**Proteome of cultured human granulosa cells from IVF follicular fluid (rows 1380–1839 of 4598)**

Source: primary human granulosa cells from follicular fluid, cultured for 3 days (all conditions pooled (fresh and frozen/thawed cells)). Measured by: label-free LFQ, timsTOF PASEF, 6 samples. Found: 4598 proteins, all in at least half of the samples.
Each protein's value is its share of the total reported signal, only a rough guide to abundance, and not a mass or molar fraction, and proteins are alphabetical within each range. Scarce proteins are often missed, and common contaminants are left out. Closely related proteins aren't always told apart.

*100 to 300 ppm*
ABHD10 (Palmitoyl-protein thioesterase ABHD10, mitochondrial); ACAD9 (Complex I assembly factor ACAD9, mitochondrial); AKAP13 (A-kinase anchor protein 13); AKR7A2 (Aflatoxin B1 aldehyde reductase member 2); ALDH9A1 (4-trimethylaminobutyraldehyde dehydrogenase); AP1G1 (AP-1 complex subunit gamma-1); API5 (Apoptosis inhibitor 5); APPL2 (DCC-interacting protein 13-beta); ARF6 (ADP-ribosylation factor 6); ARL3 (ADP-ribosylation factor-like protein 3); ARL6IP5 (PRA1 family protein 3); ARPC3 (Actin-related protein 2/3 complex subunit 3); ATAD1 (Outer mitochondrial transmembrane helix translocase); ATP6V0A1 (V-type proton ATPase 116 kDa subunit a 1); ATP6V1C1 (V-type proton ATPase subunit C 1); B4GALT1 (Beta-1,4-galactosyltransferase 1); CA1 (Carbonic anhydrase 1); CCDC134 (Coiled-coil domain-containing protein 134); CD63 (CD63 antigen); CDC42BPB (Serine/threonine-protein kinase MRCK beta); CLCC1 (Chloride channel CLIC-like protein 1); CLUH (Clustered mitochondria protein homolog); CNOT1 (CCR4-NOT transcription complex subunit 1); COPS7A (COP9 signalosome complex subunit 7a); CPD (Carboxypeptidase D); CPM (Carboxypeptidase M); CPNE1 (Copine-1); CREG1 (Protein CREG1).
CTBP1 (C-terminal-binding protein 1); CTPS1 (CTP synthase 1); CYB5R1 (NADH-cytochrome b5 reductase 1); CYC1 (Cytochrome c1, heme protein, mitochondrial); CYP20A1 (Cytochrome P450 20A1); DAG1 (Dystroglycan 1); DDAH1 (N(G),N(G)-dimethylarginine dimethylaminohydrolase 1); DDX19A/DDX19B (ATP-dependent RNA helicase DDX19A); DGAT1 (Diacylglycerol O-acyltransferase 1); EIF3J (Eukaryotic translation initiation factor 3 subunit J); EMC2 (ER membrane protein complex subunit 2); ENDOD1 (Endonuclease domain-containing 1 protein); ERLEC1 (Endoplasmic reticulum lectin 1); FECH (Ferrochelatase, mitochondrial); FNDC3B (Fibronectin type III domain-containing protein 3B); FYCO1 (FYVE and coiled-coil domain-containing protein 1); GBP1 (Guanylate-binding protein 1); GCSH (Glycine cleavage system H protein, mitochondrial); GGCT (Gamma-glutamylcyclotransferase); GK/GK3 (Glycerol kinase); GLRX (Glutaredoxin-1); GNA11 (Guanine nucleotide-binding protein subunit alpha-11); GPS1 (COP9 signalosome complex subunit 1); GPX1 (Glutathione peroxidase 1); HGS (Hepatocyte growth factor-regulated tyrosine kinase substrate); HLA-B (HLA class I histocompatibility antigen, B alpha chain); HSD17B11 (Estradiol 17-beta-dehydrogenase 11); IDH3G (Isocitrate dehydrogenase [NAD] subunit gamma, mitochondrial).
IFI16 (Gamma-interferon-inducible protein 16); INF2 (Inverted formin-2); IPO4 (Importin-4); IPO9 (Importin-9); ISOC1 (Isochorismatase domain-containing protein 1); KLC1 (Kinesin light chain 1); KLHL4 (Kelch-like protein 4); KPNA3 (Importin subunit alpha-4); LAMB2 (Laminin subunit beta-2); LAMTOR5 (Ragulator complex protein LAMTOR5); LDAH (Lipid droplet-associated hydrolase); LRBA (Lipopolysaccharide-responsive and beige-like anchor protein); LUC7L2 (Putative RNA-binding protein Luc7-like 2); MACROH2A2 (Core histone macro-H2A.2); MAOA (Amine oxidase [flavin-containing] A); MMS19 (MMS19 nucleotide excision repair protein homolog); MOV10 (Helicase MOV-10); MPDU1 (Mannose-P-dolichol utilization defect 1 protein); MRPS31 (Small ribosomal subunit protein mS31); MT-CO1 (Cytochrome c oxidase subunit 1); MYEF2 (Myelin expression factor 2); MYO18A (Unconventional myosin-XVIIIa); NAA15 (N-alpha-acetyltransferase 15, NatA auxiliary subunit); NAXD (ATP-dependent (S)-NAD(P)H-hydrate dehydratase); NCDN (Neurochondrin); NECTIN2 (Nectin-2); NIT1 (Deaminated glutathione amidase); NT5DC1 (5'-nucleotidase domain-containing protein 1).
NUDT5 (ADP-sugar pyrophosphatase); NUP107 (Nuclear pore complex protein Nup107); OSTC (Oligosaccharyltransferase complex subunit OSTC); PAFAH1B1 (Platelet-activating factor acetylhydrolase IB subunit beta); PARP4 (Protein mono-ADP-ribosyltransferase PARP4); PDCD4 (Programmed cell death protein 4); PNPT1 (Polyribonucleotide nucleotidyltransferase 1, mitochondrial); POGLUT1 (Protein O-glucosyltransferase 1); POLDIP2 (Polymerase delta-interacting protein 2); PRKACA (cAMP-dependent protein kinase catalytic subunit alpha); PRPSAP2 (Phosphoribosyl pyrophosphate synthase-associated protein 2); PTGR1 (Prostaglandin reductase 1); PUF60 (Poly(U)-binding-splicing factor PUF60); PYCR1 (Pyrroline-5-carboxylate reductase 1, mitochondrial); RAB31 (Ras-related protein Rab-31); RAB3GAP1 (Rab3 GTPase-activating protein catalytic subunit); RBM4/RBM4B (RNA-binding protein 4); REPS1 (RalBP1-associated Eps domain-containing protein 1); RER1 (Protein RER1); RHOG (Rho-related GTP-binding protein RhoG); RMDN1 (Regulator of microtubule dynamics protein 1); RNPEP (Aminopeptidase B); RO60 (RNA-binding protein RO60); RPL28 (Large ribosomal subunit protein eL28); RRM1 (Ribonucleoside-diphosphate reductase large subunit); RSU1 (Ras suppressor protein 1); SART3 (Spliceosome associated factor 3, U4/U6 recycling protein); SCFD2 (Sec1 family domain-containing protein 2).
SDCBP (Syntenin-1); SDHB (Succinate dehydrogenase [ubiquinone] iron-sulfur subunit, mitochondrial); SEC23IP (SEC23-interacting protein); SEC62 (Translocation protein SEC62); SH3GL1 (Endophilin-A2); SMARCA4 (SWI/SNF-related matrix-associated actin-dependent regulator of chromatin subfamily A member 4); SNCA (Alpha-synuclein); SNRPA1 (U2 small nuclear ribonucleoprotein A'); SNX6 (Sorting nexin-6); SPAG9 (C-Jun-amino-terminal kinase-interacting protein 4); SRM (Spermidine synthase); SRSF9 (Serine/arginine-rich splicing factor 9); STXBP3 (Syntaxin-binding protein 3); TBC1D4 (TBC1 domain family member 4); TBCE (Tubulin-specific chaperone E); THNSL1 (Threonine synthase-like 1); TIMMDC1 (Complex I assembly factor TIMMDC1, mitochondrial); TMED4 (Transmembrane emp24 domain-containing protein 4); TMEM245 (Transmembrane protein 245); TNPO3 (Transportin-3); TP53I3 (Quinone oxidoreductase PIG3); TPP1 (Tripeptidyl-peptidase 1); TRMT10C (tRNA methyltransferase 10 homolog C); TSFM (Elongation factor Ts, mitochondrial); U2AF1 (Splicing factor U2AF 35 kDa subunit); UFM1 (Ubiquitin-fold modifier 1); VAMP3 (Vesicle-associated membrane protein 3); XRN2 (5'-3' exoribonuclease 2).

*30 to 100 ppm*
ABCB6 (ATP-binding cassette sub-family B member 6); ABCC1 (Multidrug resistance-associated protein 1); ABHD14B (Putative protein-lysine deacylase ABHD14B); ACOX3 (Peroxisomal acyl-coenzyme A oxidase 3); ACP3 (Prostatic acid phosphatase); ACSS3 (Acyl-CoA synthetase short-chain family member 3, mitochondrial); ACTR1B (Beta-centractin); ADK (Adenosine kinase); ADSS2 (Adenylosuccinate synthetase isozyme 2); AGFG1 (Arf-GAP domain and FG repeat-containing protein 1); AKR1C1/AKR1C2 (Aldo-keto reductase family 1 member C1); ANK2 (Ankyrin-2); ANP32E (Acidic leucine-rich nuclear phosphoprotein 32 family member E); APP (Amyloid-beta precursor protein); AQR (RNA helicase aquarius); ARF5 (ADP-ribosylation factor 5); ARFGEF1 (Brefeldin A-inhibited guanine nucleotide-exchange protein 1); ARFIP1 (Arfaptin-1); ARID1A (AT-rich interactive domain-containing protein 1A); ARMC10 (Armadillo repeat-containing protein 10); ARMCX3 (Armadillo repeat-containing X-linked protein 3); ARSA (Arylsulfatase A).
ASCC3 (Activating signal cointegrator 1 complex subunit 3); ATG3 (Ubiquitin-like-conjugating enzyme ATG3); ATG7 (Ubiquitin-like modifier-activating enzyme ATG7); ATP5MF (ATP synthase F(0) complex subunit f, mitochondrial); ATP6V0C (V-type proton ATPase 16 kDa proteolipid subunit c); BANF1 (Barrier-to-autointegration factor); BCAS2 (Pre-mRNA-splicing factor SPF27); BLMH (Bleomycin hydrolase); BOP1 (Ribosome biogenesis protein BOP1); BSDC1 (BSD domain-containing protein 1); BZW1 (eIF5-mimic protein 2); CAMK2D (Calcium/calmodulin-dependent protein kinase type II subunit delta); CARS1 (Cysteine--tRNA ligase, cytoplasmic); CASP3 (Caspase-3); CBX1 (Chromobox protein homolog 1); CD44 (CD44 antigen); CFL2 (Cofilin-2); CISD1 (CDGSH iron-sulfur domain-containing protein 1); CLTB (Clathrin light chain B); CNBP (CCHC-type zinc finger nucleic acid binding protein); COASY (Bifunctional coenzyme A synthase); COG2 (Conserved oligomeric Golgi complex subunit 2).
COG3 (Conserved oligomeric Golgi complex subunit 3); COL6A1 (Collagen alpha-1(VI) chain); COL6A3 (Collagen alpha-3(VI) chain); COPG2 (Coatomer subunit gamma-2); COPS5 (COP9 signalosome complex subunit 5); COQ9 (Ubiquinone biosynthesis protein COQ9, mitochondrial); CORO7 (Coronin-7); COX5B (Cytochrome c oxidase subunit 5B, mitochondrial); CPPED1 (Serine/threonine-protein phosphatase CPPED1); CPSF1 (Cleavage and polyadenylation specificity factor subunit 1); CPSF2 (Cleavage and polyadenylation specificity factor subunit 2); CPSF7 (Cleavage and polyadenylation specificity factor subunit 7); CRAT (Carnitine O-acetyltransferase); CRK (Adapter molecule crk); CRKL (Crk-like protein); CRTAP (Cartilage-associated protein); CSGALNACT1 (Chondroitin sulfate N-acetylgalactosaminyltransferase 1); CSRP1 (Cysteine and glycine-rich protein 1); CSTF2 (Cleavage stimulation factor subunit 2); CSTF3 (Cleavage stimulation factor subunit 3); CUL1 (Cullin-1); CUL3 (Cullin-3).
CYCS (Cytochrome c); CYRIB (CYFIP-related Rac1 interactor B); DAP3 (Small ribosomal subunit protein mS29); DCPS (m7GpppX diphosphatase); DDX18 (ATP-dependent RNA helicase DDX18); DDX42 (ATP-dependent RNA helicase DDX42); DDX46 (Probable ATP-dependent RNA helicase DDX46); DENR (Density-regulated protein); DERL1 (Derlin-1); DGLUCY (D-glutamate cyclase, mitochondrial); DHRS1 (Dehydrogenase/reductase SDR family member 1); DHRS7 (Dehydrogenase/reductase SDR family member 7); DLG1 (Disks large homolog 1); DOCK5 (Dedicator of cytokinesis protein 5); DUT (Deoxyuridine 5'-triphosphate nucleotidohydrolase, mitochondrial); DYNC1LI1 (Cytoplasmic dynein 1 light intermediate chain 1); DYNLRB1 (Dynein light chain roadblock-type 1); ECI1 (Enoyl-CoA delta isomerase 1, mitochondrial); EFL1 (Elongation factor-like GTPase 1); EHHADH (Peroxisomal bifunctional enzyme); EIF2AK2 (Interferon-induced, double-stranded RNA-activated protein kinase); EIF3K (Eukaryotic translation initiation factor 3 subunit K).
EIF4G2 (Eukaryotic translation initiation factor 4 gamma 2); EIF4H (Eukaryotic translation initiation factor 4H); EMC7 (Endoplasmic reticulum membrane protein complex subunit 7); EML4 (Echinoderm microtubule-associated protein-like 4); ENOPH1 (Enolase-phosphatase E1); EPS15L1 (Epidermal growth factor receptor substrate 15-like 1); ERLIN1 (Erlin-1); ETHE1 (Persulfide dioxygenase ETHE1, mitochondrial); EVPL (Envoplakin); EWSR1 (RNA-binding protein EWS); EXOC1 (Exocyst complex component 1); FAT1 (Protocadherin Fat 1); FBP1 (Fructose-1,6-bisphosphatase 1); FIS1 (Mitochondrial fission 1 protein); FTSJ3 (pre-rRNA 2'-O-ribose RNA methyltransferase FTSJ3); FXR1 (RNA-binding protein FXR1); GATM (Glycine amidinotransferase, mitochondrial); GCC2 (GRIP and coiled-coil domain-containing protein 2); GCDH (Glutaryl-CoA dehydrogenase, mitochondrial); GIT2 (ARF GTPase-activating protein GIT2); GMPPB (Mannose-1-phosphate guanylyltransferase catalytic subunit beta); GNAQ (Guanine nucleotide-binding protein G(q) subunit alpha).
GOSR2 (Golgi SNAP receptor complex member 2); GPT2 (Alanine aminotransferase 2); GREB1 (Protein GREB1); GTPBP4 (GTP-binding protein 4); HBS1L (HBS1-like protein); HCFC1 (Host cell factor 1); HDHD2 (Haloacid dehalogenase-like hydrolase domain-containing protein 2); HEBP1 (Heme-binding protein 1); HERC1 (Probable E3 ubiquitin-protein ligase HERC1); HIGD1A (HIG1 domain family member 1A, mitochondrial); HIP1 (Huntingtin-interacting protein 1); HMCN1 (Hemicentin-1); HMGB2 (High mobility group protein B2); HRAS (GTPase HRas); HSD11B2 (11-beta-hydroxysteroid dehydrogenase type 2); HTRA2 (Serine protease HTRA2, mitochondrial); IDE (Insulin-degrading enzyme); IFI35 (Interferon-induced 35 kDa protein); IFITM3 (Interferon-induced transmembrane protein 3); IL6ST (Interleukin-6 receptor subunit beta); ITM2B (Integral membrane protein 2B); ITPA (Inosine triphosphate pyrophosphatase).
KDELR1 (ER lumen protein-retaining receptor 1); KIAA2013 (Uncharacterized protein KIAA2013); KIFBP (KIF-binding protein); KPNA1 (Importin subunit alpha-5); LAMP1 (Lysosome-associated membrane glycoprotein 1); LEMD2 (LEM domain-containing protein 2); LHPP (Phospholysine phosphohistidine inorganic pyrophosphate phosphatase); LMAN2L (VIP36-like protein); LSM2 (U6 snRNA-associated Sm-like protein LSm2); LSM8 (U6 snRNA-associated Sm-like protein LSm8); MAN1B1 (Endoplasmic reticulum mannosyl-oligosaccharide 1,2-alpha-mannosidase); MAN2A1 (Alpha-mannosidase 2); MAP2K1 (Dual specificity mitogen-activated protein kinase kinase 1); MARCHF5 (E3 ubiquitin-protein ligase MARCHF5); MAT2A (S-adenosylmethionine synthase isoform type-2); MCTS1/MCTS2 (Malignant T-cell-amplified sequence 1); ME3 (NADP-dependent malic enzyme, mitochondrial); MEMO1 (Protein MEMO1); METAP1 (Methionine aminopeptidase 1); MFN2 (Mitofusin-2); MFSD10 (Major facilitator superfamily domain-containing protein 10); MIA2 (Melanoma inhibitory activity protein 2).
MINPP1 (Multiple inositol polyphosphate phosphatase 1); MRE11 (Double-strand break repair protein MRE11); MRPL37 (Large ribosomal subunit protein mL37); MRPL44 (Large ribosomal subunit protein mL44); MRPS18B (Small ribosomal subunit protein mS40); MRPS27 (Small ribosomal subunit protein mS27); MRPS30 (Large ribosomal subunit protein mL65); MTAP (S-methyl-5'-thioadenosine phosphorylase); MTCH1 (Mitochondrial carrier homolog 1); MTOR (Serine/threonine-protein kinase mTOR); MTREX (Exosome RNA helicase MTR4); MTTP (Microsomal triglyceride transfer protein large subunit); MTX1 (Metaxin-1); MTX2 (Metaxin-2); MVD (Diphosphomevalonate decarboxylase); NAE1 (NEDD8-activating enzyme E1 regulatory subunit); NCBP1 (Nuclear cap-binding protein subunit 1); NDUFA4 (Cytochrome c oxidase subunit NDUFA4); NDUFA8 (NADH dehydrogenase [ubiquinone] 1 alpha subcomplex subunit 8); NDUFB10 (NADH dehydrogenase [ubiquinone] 1 beta subcomplex subunit 10); NDUFB9 (NADH dehydrogenase [ubiquinone] 1 beta subcomplex subunit 9); NDUFV1 (NADH dehydrogenase [ubiquinone] flavoprotein 1, mitochondrial).
NLN (Neurolysin, mitochondrial); NRBP1 (Nuclear receptor-binding protein); NT5C2 (Cytosolic purine 5'-nucleotidase); NUBP1 (Cytosolic Fe-S cluster assembly factor NUBP1); NUP160 (Nuclear pore complex protein Nup160); NUP62 (Nuclear pore glycoprotein p62); NUP88 (Nuclear pore complex protein Nup88); OGA (Protein O-GlcNAcase); OPTN (Optineurin); OSBP (Oxysterol-binding protein 1); PBRM1 (Protein polybromo-1); PCNA (Proliferating cell nuclear antigen); PDHX (Pyruvate dehydrogenase protein X component, mitochondrial); PDS5A (Sister chromatid cohesion protein PDS5 homolog A); PDS5B (Sister chromatid cohesion protein PDS5 homolog B); PFDN5 (Prefoldin subunit 5); PIGK (GPI-anchor transamidase); PIGU (GPI-anchor transamidase component PIGU); PKP1 (Plakophilin-1); PLS1 (Plastin-1); PLXDC2 (Plexin domain-containing protein 2); PMM2 (Phosphomannomutase 2).
PNKP (Bifunctional polynucleotide phosphatase/kinase); POFUT1 (GDP-fucose protein O-fucosyltransferase 1); POLR2C (DNA-directed RNA polymerase II subunit RPB3); PPM1G (Protein phosphatase 1G); PPP1R14B (Protein phosphatase 1 regulatory subunit 14B); PRPF31 (U4/U6 small nuclear ribonucleoprotein Prp31); PRPF6 (Pre-mRNA-processing factor 6); PRPS1 (Ribose-phosphate pyrophosphokinase 1); PRPS2 (Ribose-phosphate pyrophosphokinase 2); PRRC1 (Protein PRRC1); PSMB8 (Proteasome subunit beta type-8); PSMD6 (26S proteasome non-ATPase regulatory subunit 6); PSME3 (Proteasome activator complex subunit 3); PSME4 (Proteasome activator complex subunit 4); PTCD3 (Small ribosomal subunit protein mS39); PTPA (Serine/threonine-protein phosphatase 2A activator); PTPRG (Receptor-type tyrosine-protein phosphatase gamma); PYGL (Glycogen phosphorylase, liver form); QSOX2 (Sulfhydryl oxidase 2); RAB5A (Ras-related protein Rab-5A); RAC1/RAC3/RAC2 (Ras-related C3 botulinum toxin substrate 1); RAD50 (DNA repair protein RAD50).
RBM14 (RNA-binding protein 14); RCC1 (Regulator of chromosome condensation); RCC2 (Protein RCC2); RHOT2 (Mitochondrial Rho GTPase 2); RIC8A (Chaperone Ric-8A); RICTOR (Rapamycin-insensitive companion of mTOR); RPL13A (Large ribosomal subunit protein uL13); RPL22L1 (Ribosomal protein eL22-like); RPL27A (Large ribosomal subunit protein uL15); RPS11 (Small ribosomal subunit protein uS17); RPS23 (Small ribosomal subunit protein uS12); RRP12 (RRP12-like protein); RRS1 (Ribosome biogenesis regulatory protein homolog); RTN3 (Reticulon-3); RUSF1 (RUS family member 1); SART1 (U4/U6.U5 tri-snRNP-associated protein 1); SCPEP1 (Retinoid-inducible serine carboxypeptidase); SDSL (Serine dehydratase-like); SEC23B (Protein transport protein Sec23B); SEC24D (Protein transport protein Sec24D); SEC61B (Protein transport protein Sec61 subunit beta); SGTA (Small glutamine-rich tetratricopeptide repeat-containing protein alpha).
SH3BGRL (Adapter SH3BGRL); SH3GLB1 (Endophilin-B1); SIGMAR1 (Sigma non-opioid intracellular receptor 1); SIL1 (Nucleotide exchange factor SIL1); SKIC3 (Superkiller complex protein 3); SLC12A2 (Solute carrier family 12 member 2); SLC25A11 (Mitochondrial 2-oxoglutarate/malate carrier protein); SLC39A7 (Zinc transporter SLC39A7); SLK (STE20-like serine/threonine-protein kinase); SMC3 (Structural maintenance of chromosomes protein 3); SMCHD1 (Structural maintenance of chromosomes flexible hinge domain-containing protein 1); SMIM15 (Small integral membrane protein 15); SNRPF (Small nuclear ribonucleoprotein F); SNW1 (SNW domain-containing protein 1); SNX2 (Sorting nexin-2); SON (Protein SON); SPCS1 (Signal peptidase complex subunit 1); SPR (Sepiapterin reductase); SPTLC1 (Serine palmitoyltransferase 1); SQSTM1 (Sequestosome-1); SRI (Sorcin); SRP9 (Signal recognition particle 9 kDa protein).
SRSF4 (Serine/arginine-rich splicing factor 4); SSR3 (Translocon-associated protein subunit gamma); SSRP1 (FACT complex subunit SSRP1); STAU1 (Double-stranded RNA-binding protein Staufen homolog 1); STIM1 (Stromal interaction molecule 1); STK24 (Serine/threonine-protein kinase 24); STRN (Striatin); STX5 (Syntaxin-5); SUB1 (Activated RNA polymerase II transcriptional coactivator p15); SYMPK (Symplekin); TACC1 (Transforming acidic coiled-coil-containing protein 1); TACO1 (Translational activator of cytochrome c oxidase 1); TBC1D9B (TBC1 domain family member 9B); TBCA (Tubulin-specific chaperone A); TCIRG1 (V-type proton ATPase 116 kDa subunit a 3); THOC2 (THO complex subunit 2); TM9SF1 (Transmembrane 9 superfamily member 1); TMEM126A (Transmembrane protein 126A); TMEM165 (Putative divalent cation/proton antiporter TMEM165); TNKS1BP1 (182 kDa tankyrase-1-binding protein); TOLLIP (Toll-interacting protein); TOM1L2 (TOM1-like protein 2).
TRIP11 (Thyroid receptor-interacting protein 11); TRIP12 (E3 ubiquitin-protein ligase TRIP12); TUBA4A (Tubulin alpha-4A chain); TWF2 (Twinfilin-2); TXN2 (Thioredoxin, mitochondrial); U2SURP (U2 snRNP-associated SURP motif-containing protein); UBA3 (NEDD8-activating enzyme E1 catalytic subunit); UBA5 (Ubiquitin-like modifier-activating enzyme 5); UBE2K (Ubiquitin-conjugating enzyme E2 K); UBE2M (NEDD8-conjugating enzyme Ubc12); UBXN1 (UBX domain-containing protein 1); UCHL5 (Ubiquitin carboxyl-terminal hydrolase isozyme L5); UGGT2 (UDP-glucose:glycoprotein glucosyltransferase 2); URB1 (Nucleolar pre-ribosomal-associated protein 1); UROD (Uroporphyrinogen decarboxylase); USP13 (Ubiquitin carboxyl-terminal hydrolase 13); USP39 (Ubiquitin carboxyl-terminal hydrolase 39); USP48 (Ubiquitin carboxyl-terminal hydrolase 48); VLDLR (Very low-density lipoprotein receptor); VMP1 (Vacuole membrane protein 1); VPS16 (Vacuolar protein sorting-associated protein 16 homolog); VPS29 (Vacuolar protein sorting-associated protein 29).
VPS4B (Vacuolar protein sorting-associated protein 4B); WASHC2A/WASHC2C (WASH complex subunit 2A); WASHC4 (WASH complex subunit 4); WDR77 (Methylosome protein WDR77); XPNPEP3 (Xaa-Pro aminopeptidase 3); XPO7 (Exportin-7); YAP1 (Transcriptional coactivator YAP1); YARS2 (Tyrosine--tRNA ligase, mitochondrial); YIPF5 (Protein YIPF5); YLPM1 (YLP motif-containing protein 1); ZFPL1 (Zinc finger protein-like 1); ZNF326 (DBIRD complex subunit ZNF326).